== LOC100800151 – Protein ROOT HAIR DEFECTIVE 3 homolog in Glycine max ==

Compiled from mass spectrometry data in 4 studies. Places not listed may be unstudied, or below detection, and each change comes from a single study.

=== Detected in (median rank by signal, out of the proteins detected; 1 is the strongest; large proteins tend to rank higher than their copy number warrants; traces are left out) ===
  root [no. 1100 of 5500 (1 study)]
  radicle [no. 1600 of 3100 (1 study)]
  seed [no. 2400 of 3500 (1 study)]
  leaf [no. 4300 of 7200 (1 study)]